bcd2 (Butyryl-CoA dehydrogenase) in Clostridioides difficile

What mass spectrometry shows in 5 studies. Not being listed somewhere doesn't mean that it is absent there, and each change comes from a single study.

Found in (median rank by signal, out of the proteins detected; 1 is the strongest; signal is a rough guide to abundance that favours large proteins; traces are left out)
• cultured cells (Clostridioides difficile with Agathobacter rectalis) — #25 of 1700 (1 study)
• cultured cells — #48 of 1600 (3 studies, 25 to 95)

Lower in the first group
• co-culture with Bifidobacterium longum (separated by transwell membrane, 10 h) vs monoculture, in Clostridioides difficile ATCC 9689 cells grown in RCM medium in a transwell bottom chamber: 2-fold (n=4)
• spores vs vegetative cells, in spores of Clostridioides difficile 630 vs vegetative cells of Clostridioides difficile 630 grown in culture: 1.7-fold (n=3)